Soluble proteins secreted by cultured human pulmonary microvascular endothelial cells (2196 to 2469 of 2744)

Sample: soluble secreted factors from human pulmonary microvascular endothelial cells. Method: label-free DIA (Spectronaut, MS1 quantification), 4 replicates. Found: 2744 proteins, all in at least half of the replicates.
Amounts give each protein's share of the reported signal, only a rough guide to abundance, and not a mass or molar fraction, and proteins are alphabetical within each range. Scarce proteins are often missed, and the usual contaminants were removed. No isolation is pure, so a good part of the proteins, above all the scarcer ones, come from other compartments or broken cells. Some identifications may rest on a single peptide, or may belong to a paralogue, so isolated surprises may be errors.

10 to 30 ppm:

| Symbol | Accession | Protein | Annotated in |
| --- | --- | --- | --- |
| ACAD9 | Q9H845 | Complex I assembly factor ACAD9, mitochondrial | mitochondrion |
| ACBD3 | Q9H3P7 | Golgi resident protein GCP60 | Golgi and mitochondrion |
| ACSL3 | O95573 | Fatty acid CoA ligase Acsl3 | mitochondrion and peroxisome |
| ACSL4 | O60488 | Long-chain-fatty-acid--CoA ligase 4 | mitochondrion and peroxisome |
| ADAMTS4 | O75173 | A disintegrin and metalloproteinase with thrombospondin motifs 4 | secreted and extracellular space |
| ADAP1 | O75689 | Arf-GAP with dual PH domain-containing protein 1 | nucleus and cytoplasm |
| AFG3L2 | Q9Y4W6 | Mitochondrial inner membrane m-AAA protease component AFG3L2 | mitochondrion |
| AHNAK | Q09666 | Neuroblast differentiation-associated protein AHNAK | nucleus |
| AIMP2 | Q13155 | Aminoacyl tRNA synthase complex-interacting multifunctional protein 2 | cytoplasm and cytosol |
| ARL1 | P40616 | ADP-ribosylation factor-like protein 1 | Golgi and membrane |
| ARL8B | Q9NVJ2 | ADP-ribosylation factor-like protein 8B | late endosome membrane and lysosome |
| ASMTL | O95671 | Probable bifunctional dTTP/UTP pyrophosphatase/methyltransferase protein |  |
| ATL3 | Q6DD88 | Atlastin-3 | endoplasmic reticulum |
| ATP1A2 | P50993 | Sodium/potassium-transporting ATPase subunit alpha-2 | membrane and cell membrane |
| B3GNT5 | Q9BYG0 | Lactosylceramide 1,3-N-acetyl-beta-D-glucosaminyltransferase | Golgi |
| BLVRB | P30043 | Flavin reductase (NADPH) | cytoplasm |
| BSG | P35613 | Basigin | melanosome and cell membrane |
| CAD | P27708 | Multifunctional protein CAD | cytoplasm and nucleus |
| CBS | P35520 | Cystathionine beta-synthase | cytoplasm and nucleus |
| CD320 | Q9NPF0 | CD320 antigen | cell membrane |
| CD99 | P14209 | CD99 antigen | membrane |
| CD99L2 | Q8TCZ2 | CD99 antigen-like protein 2 | cell membrane and cell junction |
| CDKN2A | P42771 | Cyclin-dependent kinase inhibitor 2A | cytoplasm and nucleus |
| CFD | P00746 | Complement factor D | secreted |
| CHMP4B | Q9H444 | Charged multivesicular body protein 4b | cytoplasm and cytosol |
| CIAPIN1 | Q6FI81 | Anamorsin | cytoplasm and nucleus |
| CLUH | O75153 | Clustered mitochondria protein homolog | cytoplasm and cytoplasmic granule |
| CPPED1 | Q9BRF8 | Serine/threonine-protein phosphatase CPPED1 | cytoplasm |
| CSRP2 | Q16527 | Cysteine and glycine-rich protein 2 | nucleus |
| CTPS2 | Q9NRF8 | CTP synthase 2 |  |
| CTR9 | Q6PD62 | RNA polymerase-associated protein CTR9 homolog | nucleus |
| CYB5A | P00167 | Cytochrome b5 | endoplasmic reticulum and microsome membrane |
| CYCS | P99999 | Cytochrome c | mitochondrion |
| DNAJB1 | P25685 | DnaJ homolog subfamily B member 1 | cytoplasm and nucleus |
| DNMT1 | P26358 | DNA (cytosine-5)-methyltransferase 1 | nucleus |
| EIF2AK2 | P19525 | Interferon-induced, double-stranded RNA-activated protein kinase | cytoplasm and nucleus |
| EIF2B3 | Q9NR50 | Translation initiation factor eIF2B subunit gamma | cytoplasm and cytosol |
| ELP1 | O95163 | Elongator complex protein 1 | cytoplasm and nucleus |
| EPHA2 | P29317 | Ephrin type-A receptor 2 | cell membrane and cell projection |
| ESYT2 | A0FGR8 | Extended synaptotagmin-2 | cell membrane and endoplasmic reticulum |
| EXOSC8 | Q96B26 | Exosome complex component RRP43 | cytoplasm and nucleus |
| FKBP15 | Q5T1M5 | FK506-binding protein 15 | cytoplasm and cell projection |
| FLOT2 | Q14254 | Flotillin-2 | cell membrane and membrane |
| FMR1 | Q06787 | Fragile X messenger ribonucleoprotein 1 | cytoplasm and cytoplasmic ribonucleoprotein granule |
| GAD1 | Q99259 | Glutamate decarboxylase 1 |  |
| GCN1 | Q92616 | Stalled ribosome sensor GCN1 | cytoplasm |
| GJC1 | P36383 | Gap junction gamma-1 protein | cell membrane and cell junction |
| GLB1L | Q6UWU2 | Beta-galactosidase-1-like protein | secreted |
| GNG12 | Q9UBI6 | Guanine nucleotide-binding protein G(I)/G(S)/G(O) subunit gamma-12 | cell membrane |
| GOLIM4 | O00461 | Golgi integral membrane protein 4 | Golgi and endosome membrane |
| GPRC5A | Q8NFJ5 | Retinoic acid-induced protein 3 | cell membrane and cytoplasmic vesicle membrane |
| GRB2 | P62993 | Growth factor receptor-bound protein 2 | nucleus and cytoplasm |
| GRPEL1 | Q9HAV7 | GrpE protein homolog 1, mitochondrial | mitochondrion |
| GSTM2 | P28161 | Glutathione S-transferase Mu 2 | cytoplasm |
| HIRIP3 | Q9BW71 | HIRA-interacting protein 3 | nucleus |
| HNRNPH3 | P31942 | Heterogeneous nuclear ribonucleoprotein H3 | nucleus |
| HNRNPM | P52272 | Heterogeneous nuclear ribonucleoprotein M | nucleus and nucleolus |
| IDH3B | O43837 | Isocitrate dehydrogenase [NAD] subunit beta, mitochondrial | mitochondrion |
| ILK | Q13418 | Scaffold protein ILK | cell junction and focal adhesion |
| ILKAP | Q9H0C8 | Integrin-linked kinase-associated serine/threonine phosphatase 2C | cytoplasm |
| KIF5C | O60282 | Kinesin heavy chain isoform 5C | cytoplasm and cytoskeleton |
| LANCL2 | Q9NS86 | LanC-like protein 2 | nucleus and cytoplasm |
| LIMA1 | Q9UHB6 | LIM domain and actin-binding protein 1 | cytoplasm and cell junction |
| LRRC59 | Q96AG4 | Leucine-rich repeat-containing protein 59 | microsome membrane and endoplasmic reticulum |
| LRRFIP1 | Q32MZ4 | Leucine-rich repeat flightless-interacting protein 1 | nucleus and cytoplasm |
| LYAR | Q9NX58 | Cell growth-regulating nucleolar protein | nucleus and nucleolus |
| LYPLA2 | O95372 | Acyl-protein thioesterase 2 | cytoplasm |
| MACROD2 | A1Z1Q3 | ADP-ribose glycohydrolase MACROD2 | nucleus |
| MAL2 | Q969L2 | Protein MAL2 | cell membrane and apical cell membrane |
| MSH2 | P43246 | DNA mismatch repair protein Msh2 | nucleus and chromosome |
| MYOF | Q9NZM1 | Myoferlin | cell membrane and nucleus |
| NCBP2 | P52298 | Nuclear cap-binding protein subunit 2 | nucleus and cytoplasm |
| NCR3LG1 | Q68D85 | Natural cytotoxicity triggering receptor 3 ligand 1 | cell membrane |
| NCSTN | Q92542 | Nicastrin | membrane and cytoplasmic vesicle membrane |
| NELL2 | Q99435 | Protein kinase C-binding protein NELL2 | secreted |
| NIBAN1 | Q9BZQ8 | Protein Niban 1 | cytoplasm and membrane |
| NOP2 | P46087 | 28S rRNA (cytosine(4447)-C(5))-methyltransferase | nucleus and nucleolus |
| NRXN1 | Q9ULB1 | Neurexin-1 | presynaptic cell membrane |
| OSBPL11 | Q9BXB4 | Oxysterol-binding protein-related protein 11 | late endosome membrane and Golgi |
| PCDH12 | Q9NPG4 | Protocadherin-12 | cell membrane and cell junction |
| PCYOX1L | Q8NBM8 | Prenylcysteine oxidase 1-like | secreted |
| PDHX | O00330 | Pyruvate dehydrogenase protein X component, mitochondrial | mitochondrion |
| PGF | P49763 | Placenta growth factor | secreted |
| PHF6 | Q8IWS0 | PHD finger protein 6 | nucleus and nucleolus |
| PLXNA2 | O75051 | Plexin-A2 | cell membrane |
| POFUT2 | Q9Y2G5 | GDP-fucose protein O-fucosyltransferase 2 | endoplasmic reticulum and Golgi |
| POLR1C | O15160 | DNA-directed RNA polymerases I and III subunit RPAC1 | nucleus and nucleolus |
| PPIF | P30405 | Peptidyl-prolyl cis-trans isomerase F, mitochondrial | mitochondrion |
| PPIH | O43447 | Peptidyl-prolyl cis-trans isomerase H | nucleus and cytoplasm |
| PPIL1 | Q9Y3C6 | Peptidyl-prolyl cis-trans isomerase-like 1 | nucleus |
| PPL | O60437 | Periplakin | cell junction and desmosome |
| PPP1R21 | Q6ZMI0 | Protein phosphatase 1 regulatory subunit 21 | early endosome |
| PSPH | P78330 | Phosphoserine phosphatase | cytoplasm and cytosol |
| PTMA | P06454 | Prothymosin alpha | nucleus |
| PTPRM | P28827 | Receptor-type tyrosine-protein phosphatase mu | cell membrane |
| QKI | Q96PU8 | KH domain-containing RNA-binding protein QKI | nucleus and cytoplasm |
| RAB21 | Q9UL25 | Ras-related protein Rab-21 | endoplasmic reticulum and Golgi |
| RAB3GAP2 | Q9H2M9 | Rab3 GTPase-activating protein non-catalytic subunit | cytoplasm and endoplasmic reticulum |
| RABEP1 | Q15276 | Rab GTPase-binding effector protein 1 | cytoplasm and early endosome |
| RAE1 | P78406 | mRNA export factor RAE1 | cytoplasm and nucleus |
| RP2 | O75695 | Protein XRP2 | cell membrane and cell projection |
| RPL18A | Q02543 | Large ribosomal subunit protein eL20 | cytoplasm |
| RPL28 | P46779 | Large ribosomal subunit protein eL28 | cytoplasm |
| RPL32 | P62910 | Large ribosomal subunit protein eL32 | cytoplasm |
| RPL37AP8/RPL37A | A6NKH3 | Putative ribosomal protein eL43-like |  |
| RPL38 | P63173 | Large ribosomal subunit protein eL38 | cytoplasm |
| RPP25L | Q8N5L8 | Ribonuclease P protein subunit p25-like protein | nucleus |
| RPP40 | O75818 | Ribonuclease P protein subunit p40 | nucleus and nucleolus |
| RPS29 | P62273 | Small ribosomal subunit protein uS14 | cytoplasm and cytosol |
| RRAS2 | P62070 | Ras-related protein R-Ras2 | cell membrane and Golgi |
| RTRAF | Q9Y224 | RNA transcription, translation and transport factor protein | nucleus and cytoplasm |
| SCP2 | P22307 | Sterol carrier protein 2 | peroxisome and cytoplasm |
| SERINC3 | Q13530 | Serine incorporator 3 | cell membrane and Golgi |
| SF1 | Q15637 | Splicing factor 1 | nucleus |
| SKIC3 | Q6PGP7 | Superkiller complex protein 3 | cytoplasm and nucleus |
| SLC1A5 | Q15758 | Neutral amino acid transporter B(0) | cell membrane and melanosome |
| SLC2A1 | P11166 | Solute carrier family 2, facilitated glucose transporter member 1 | cell membrane and melanosome |
| SP100 | P23497 | Nuclear autoantigen Sp-100 | nucleus and pml body |
| SRPK1 | Q96SB4 | SRSF protein kinase 1 | cytoplasm and nucleus |
| SRPK2 | P78362 | SRSF protein kinase 2 | cytoplasm and nucleus |
| STAG1 | Q8WVM7 | Cohesin subunit SA-1 | nucleus and chromosome |
| STAT3 | P40763 | Signal transducer and activator of transcription 3 | cytoplasm and nucleus |
| STK24 | Q9Y6E0 | Serine/threonine-protein kinase 24 | cytoplasm and nucleus |
| STUB1 | Q9UNE7 | E3 ubiquitin-protein ligase CHIP | cytoplasm and nucleus |
| SUPT5H | O00267 | Transcription elongation factor SPT5 | nucleus |
| SYAP1 | Q96A49 | Synapse-associated protein 1 | cytoplasm and perinuclear region |
| TCEAL3 | Q969E4 | Transcription elongation factor A protein-like 3 | nucleus |
| TES | Q9UGI8 | Testin | cytoplasm and cell junction |
| THOC3 | Q96J01 | THO complex subunit 3 | nucleus |
| TIAL1 | Q01085 | Nucleolysin TIAR | nucleus and cytoplasm |
| TIMP4 | Q99727 | Metalloproteinase inhibitor 4 | secreted |
| TJP2 | Q9UDY2 | Tight junction protein 2 | cell junction and adherens junction |
| TLN2 | Q9Y4G6 | Talin-2 | cytoplasm and cell junction |
| TMOD3 | Q9NYL9 | Tropomodulin-3 | cytoplasm and cytoskeleton |
| TMPO | P42166 | Lamina-associated polypeptide 2, isoform alpha | nucleus and chromosome |
| TNPO3 | Q9Y5L0 | Transportin-3 | nucleus and cytoplasm |
| TP53RK | Q96S44 | EKC/KEOPS complex subunit TP53RK | cytoplasm and nucleus |
| TRIM25 | Q14258 | E3 ubiquitin/ISG15 ligase TRIM25 | cytoplasm and stress granule |
| TRIP13 | Q15645 | Pachytene checkpoint protein 2 homolog |  |
| TXNDC9 | O14530 | Thioredoxin domain-containing protein 9 | cytoplasm and nucleus |
| UBA7 | P41226 | Ubiquitin-like modifier-activating enzyme 7 | cytoplasm and nucleus |
| UBL4A | P11441 | Ubiquitin-like protein 4A | cytoplasm and cytosol |
| UBTF | P17480 | Nucleolar transcription factor 1 | nucleus and nucleolus |
| UBXN7 | O94888 | UBX domain-containing protein 7 | nucleus |
| UQCRC1 | P31930 | Cytochrome b-c1 complex subunit 1, mitochondrial | mitochondrion |
| USP11 | P51784 | Ubiquitin carboxyl-terminal hydrolase 11 | nucleus and cytoplasm |
| VASP | P50552 | Vasodilator-stimulated phosphoprotein | cytoplasm and cytoskeleton |
| VIRMA | Q69YN4 | Protein virilizer homolog | nucleus and nucleoplasm |
| VLDLR | P98155 | Very low-density lipoprotein receptor | cell membrane and membrane |
| VPS36 | Q86VN1 | Vacuolar protein-sorting-associated protein 36 | cytoplasm and endosome |
| WBP2 | Q969T9 | WW domain-binding protein 2 | cytoplasm and nucleus |
| WDR36 | Q8NI36 | WD repeat-containing protein 36 | nucleus and nucleolus |
| WDR45B | Q5MNZ6 | WD repeat domain phosphoinositide-interacting protein 3 | preautophagosomal structure and lysosome |
| WDR6 | Q9NNW5 | tRNA (34-2'-O)-methyltransferase regulator WDR6 | cytoplasm |
| WTAP | Q15007 | Pre-mRNA-splicing regulator WTAP | nucleus and nucleoplasm |
| XPO5 | Q9HAV4 | Exportin-5 | nucleus and cytoplasm |
| ZFPL1 | O95159 | Zinc finger protein-like 1 | Golgi |
| ZPR1 | O75312 | Zinc finger protein ZPR1 | nucleus and nucleolus |

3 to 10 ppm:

| Symbol | Protein id | Protein name | Annotated in |
| --- | --- | --- | --- |
| ACACA | Q13085 | Acetyl-CoA carboxylase 1 | cytoplasm and cytosol |
| ADRM1 | Q16186 | Proteasomal ubiquitin receptor ADRM1 | cytoplasm and nucleus |
| ATP1B1 | P05026 | Sodium/potassium-transporting ATPase subunit beta-1 | cell membrane and apical cell membrane |
| ATP6V1G1 | O75348 | V-type proton ATPase subunit G 1 | apical cell membrane |
| BANF1 | O75531 | Barrier-to-autointegration factor | nucleus and chromosome |
| BAZ1B | Q9UIG0 | Tyrosine-protein kinase BAZ1B | nucleus |
| BCKDHB | P21953 | 2-oxoisovalerate dehydrogenase subunit beta, mitochondrial | mitochondrion |
| BUD31 | P41223 | Protein BUD31 homolog | nucleus |
| C1RL | Q9NZP8 | Complement C1r subcomponent-like protein | secreted |
| CC2D1A | Q6P1N0 | Coiled-coil and C2 domain-containing protein 1A | cytoplasm and nucleus |
| CCDC124 | Q96CT7 | Coiled-coil domain-containing protein 124 | cytoplasm and cytoskeleton |
| CDC5L | Q99459 | Cell division cycle 5-like protein | nucleus and cytoplasm |
| CNOT7 | Q9UIV1 | CCR4-NOT transcription complex subunit 7 | nucleus and cytoplasm |
| CNOT9 | Q92600 | CCR4-NOT transcription complex subunit 9 | nucleus and cytoplasm |
| CPS1 | P31327 | Carbamoyl-phosphate synthase [ammonia], mitochondrial | mitochondrion and nucleus |
| DDX46 | Q7L014 | Probable ATP-dependent RNA helicase DDX46 | nucleus and cajal body |
| DHX16 | O60231 | Pre-mRNA-splicing factor ATP-dependent RNA helicase DHX16 | nucleus and nucleoplasm |
| DIPK2A | Q8NDZ4 | Divergent protein kinase domain 2A | cytoplasmic vesicle and copi-coated vesicle |
| DNAJC5 | Q9H3Z4 | DnaJ homolog subfamily C member 5 | cytoplasm and cytosol |
| DYNC1I1 | O14576 | Cytoplasmic dynein 1 intermediate chain 1 | cytoplasm and chromosome |
| DYNLRB2/DYNLRB1 | Q8TF09 | Dynein light chain roadblock-type 2 | cytoplasm and cytoskeleton |
| EHD4 | Q9H223 | EH domain-containing protein 4 | early endosome membrane and recycling endosome membrane |
| EIF4G2 | P78344 | Eukaryotic translation initiation factor 4 gamma 2 |  |
| ELP3 | Q9H9T3 | Elongator complex protein 3 | cytoplasm and nucleus |
| EXOSC10 | Q01780 | Exosome complex component 10 | cytoplasm and nucleus |
| F11R | Q9Y624 | Junctional adhesion molecule A | cell junction and tight junction |
| FAHD2A | Q96GK7 | Oxaloacetate tautomerase FAHD2A, mitochondrial | mitochondrion |
| FAM120A | Q9NZB2 | Constitutive coactivator of PPAR-gamma-like protein 1 | cytoplasm and cell membrane |
| FAM169A | Q9Y6X4 | Soluble lamin-associated protein of 75 kDa | nucleus |
| FBXO3 | Q9UK99 | F-box only protein 3 | nucleus |
| FCGBP | Q9Y6R7 | IgGFc-binding protein | secreted |
| FKBP10 | Q96AY3 | Peptidyl-prolyl cis-trans isomerase FKBP10 | endoplasmic reticulum |
| FLOT1 | O75955 | Flotillin-1 | cell membrane and endosome |
| FTSJ1 | Q9UET6 | tRNA (cytidine(32)/guanosine(34)-2'-O)-methyltransferase | cytoplasm and nucleus |
| GCLM | P48507 | Glutamate--cysteine ligase regulatory subunit |  |
| GNA11 | P29992 | Guanine nucleotide-binding protein subunit alpha-11 | cell membrane and cytoplasm |
| GNAS | P63092 | Guanine nucleotide-binding protein G(s) subunit alpha isoforms short | cell membrane |
| GNB5 | O14775 | Guanine nucleotide-binding protein subunit beta-5 | membrane |
| GOLGA3 | Q08378 | Golgin subfamily A member 3 | cytoplasm and Golgi |
| GSTA1/GSTA2 | P08263 | Glutathione S-transferase A1 | cytoplasm |
| GTF2I | P78347 | General transcription factor II-I | cytoplasm and nucleus |
| HDLBP | Q00341 | Vigilin | cytoplasm and nucleus |
| HMGN5 | P82970 | High mobility group nucleosome-binding domain-containing protein 5 | nucleus |
| HOMER1 | Q86YM7 | Homer protein homolog 1 | cytoplasm and postsynaptic density |
| IFIT1 | P09914 | Antiviral innate immune response effector IFIT1 | cytoplasm |
| IGF2BP3 | O00425 | Insulin-like growth factor 2 mRNA-binding protein 3 | nucleus and cytoplasm |
| IMMT | Q16891 | MICOS complex subunit MIC60 | mitochondrion |
| IMPDH1 | P20839 | Inosine-5'-monophosphate dehydrogenase 1 | cytoplasm and nucleus |
| IPO8 | O15397 | Importin-8 | cytoplasm and nucleus |
| ITGB5 | P18084 | Integrin beta-5 | cell membrane |
| KHSRP | Q92945 | Far upstream element-binding protein 2 | nucleus and cytoplasm |
| KIF11 | P52732 | Kinesin-like protein KIF11 | cytoplasm and cytoskeleton |
| KIF23 | Q02241 | Kinesin-like protein KIF23 | nucleus and cytoplasm |
| LACTB | P83111 | Serine beta-lactamase-like protein LACTB, mitochondrial | mitochondrion |
| LRP5 | O75197 | Low-density lipoprotein receptor-related protein 5 | membrane and endoplasmic reticulum |
| MAP2K2 | P36507 | Dual specificity mitogen-activated protein kinase kinase 2 | cytoplasm and membrane |
| MMP19 | Q99542 | Matrix metalloproteinase-19 | secreted and extracellular space |
| MRPL49 | Q13405 | Large ribosomal subunit protein mL49 | mitochondrion |
| MTR | Q99707 | Methionine synthase | cytoplasm |
| NAGA | P17050 | Alpha-N-acetylgalactosaminidase | lysosome |
| NDUFS3 | O75489 | NADH dehydrogenase [ubiquinone] iron-sulfur protein 3, mitochondrial | mitochondrion |
| NDUFV1 | P49821 | NADH dehydrogenase [ubiquinone] flavoprotein 1, mitochondrial | mitochondrion |
| NELFCD | Q8IXH7 | Negative elongation factor C/D | nucleus |
| NT5DC3 | Q86UY8 | 5'-nucleotidase domain-containing protein 3 |  |
| NUP50 | Q9UKX7 | Nuclear pore complex protein Nup50 | nucleus and nuclear pore complex |
| PAPSS1 | O43252 | Bifunctional 3'-phosphoadenosine 5'-phosphosulfate synthase 1 |  |
| PBK | Q96KB5 | Lymphokine-activated killer T-cell-originated protein kinase |  |
| PDCD4 | Q53EL6 | Programmed cell death protein 4 | nucleus and cytoplasm |
| PEF1 | Q9UBV8 | Peflin | cytoplasm and endoplasmic reticulum |
| PES1 | O00541 | Pescadillo homolog | nucleus and nucleolus |
| PFDN6 | O15212 | Prefoldin subunit 6 |  |
| PLSCR3 | Q9NRY6 | Phospholipid scramblase 3 | mitochondrion and nucleus |
| PMPCA | Q10713 | Mitochondrial-processing peptidase subunit alpha | mitochondrion |
| POLR1G | O15446 | DNA-directed RNA polymerase I subunit RPA34 | nucleus and nucleolus |
| PPM1B | O75688 | Protein phosphatase 1B | cytoplasm and cytosol |
| PSME4 | Q14997 | Proteasome activator complex subunit 4 | cytoplasm and cytosol |
| PTPRS | Q13332 | Receptor-type tyrosine-protein phosphatase S | cell membrane and cell projection |
| PYCR1 | P32322 | Pyrroline-5-carboxylate reductase 1, mitochondrial | mitochondrion |
| QTRT1 | Q9BXR0 | Queuine tRNA-ribosyltransferase catalytic subunit 1 | cytoplasm and mitochondrion |
| RAB5B | P61020 | Ras-related protein Rab-5B | cell membrane and early endosome membrane |
| RAD50 | Q92878 | DNA repair protein RAD50 | nucleus and chromosome |
| RANBP6 | O60518 | Ran-binding protein 6 | cytoplasm and nucleus |
| RAP1GAP | P47736 | Rap1 GTPase-activating protein 1 | Golgi |
| RAVER1 | Q8IY67 | Ribonucleoprotein PTB-binding 1 | nucleus and cytoplasm |
| RBM10 | P98175 | RNA-binding protein 10 | nucleus |
| RPN2 | P04844 | Dolichyl-diphosphooligosaccharide--protein glycosyltransferase subunit 2 | endoplasmic reticulum |
| RPS10 | P46783 | Small ribosomal subunit protein eS10 | cytoplasm and nucleus |
| RPS6KA3 | P51812 | Ribosomal protein S6 kinase alpha-3 | nucleus and cytoplasm |
| RPUSD2 | Q8IZ73 | Pseudouridylate synthase RPUSD2 |  |
| SEC24D | O94855 | Protein transport protein Sec24D | cytoplasmic vesicle and copii-coated vesicle membrane |
| SEMA3B | Q13214 | Semaphorin-3B | secreted and endoplasmic reticulum |
| SEMA6C | Q9H3T2 | Semaphorin-6C | cell membrane |
| SLC25A5 | P05141 | ADP/ATP translocase 2 | mitochondrion and membrane |
| SLC29A1 | Q99808 | Equilibrative nucleoside transporter 1 | basolateral cell membrane and apical cell membrane |
| SLC43A3 | Q8NBI5 | Equilibrative nucleobase transporter 1 | basolateral cell membrane |
| SLC4A1AP | Q9BWU0 | Kanadaptin | nucleus and cytoplasm |
| SMNDC1 | O75940 | Survival of motor neuron-related-splicing factor 30 | nucleus and cajal body |
| SNF8 | Q96H20 | Vacuolar-sorting protein SNF8 | cytoplasm and endosome membrane |
| SNTB2 | Q13425 | Beta-2-syntrophin | membrane and cytoplasmic vesicle |
| SNX27 | Q96L92 | Sorting nexin-27 | early endosome membrane and cytoplasm |
| SPTBN2 | O15020 | Spectrin beta chain, non-erythrocytic 2 | cytoplasm and cytoskeleton |
| SRGAP2 | O75044 | SLIT-ROBO Rho GTPase-activating protein 2 | cell membrane and cell projection |
| STOM | P27105 | Stomatin | cell membrane and cytoplasm |
| TCERG1 | O14776 | Transcription elongation regulator 1 | nucleus |
| THOC2 | Q8NI27 | THO complex subunit 2 | nucleus and cytoplasm |
| THRAP3 | Q9Y2W1 | Thyroid hormone receptor-associated protein 3 | nucleus and nucleoplasm |
| TIA1 | P31483 | Cytotoxic granule associated RNA binding protein TIA1 | nucleus and cytoplasm |
| TMX3 | Q96JJ7 | Protein disulfide-isomerase TMX3 | endoplasmic reticulum |
| TWSG1 | Q9GZX9 | Twisted gastrulation protein homolog 1 | secreted |
| UBXN4 | Q92575 | UBX domain-containing protein 4 | endoplasmic reticulum and nucleus |
| UNC45A | Q9H3U1 | Protein unc-45 homolog A | cytoplasm and perinuclear region |
| USP10 | Q14694 | Ubiquitin carboxyl-terminal hydrolase 10 | cytoplasm and nucleus |
| USP8 | P40818 | Ubiquitin carboxyl-terminal hydrolase 8 | cytoplasm and nucleus |
| WASHC1/WASH4P/WASH3P/… | A8K0Z3 | WASH complex subunit 1 | early endosome membrane and recycling endosome membrane |
| WDFY1 | Q8IWB7 | WD repeat and FYVE domain-containing protein 1 | early endosome |
| YES1 | P07947 | Tyrosine-protein kinase Yes | cell membrane and cytoplasm |